== Phospholipase D2 (Pld2) in Rattus norvegicus ==

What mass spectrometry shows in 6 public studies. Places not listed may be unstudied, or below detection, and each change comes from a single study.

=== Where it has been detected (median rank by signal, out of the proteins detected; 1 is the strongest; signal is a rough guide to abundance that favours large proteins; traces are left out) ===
- neurointermediate lobe of pituitary [#3900 of 7400 (2 studies, 3600 to 4200)]
- hippocampus [#4100 of 7300 (2 studies, 3700 to 4500)]
- spinal cord [#4500 of 7100 (1 study)]

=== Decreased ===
- 3 days of differentiation vs undifferentiated myoblasts — membrane-enriched fraction of rat L6 myoblast cell line differentiated into myotubes — 1.8-fold (n=3)
- 7-day myotubes vs undifferentiated myoblasts — membrane-enriched fraction of rat L6 myoblast cell line differentiated into myotubes — 2.4-fold (n=3)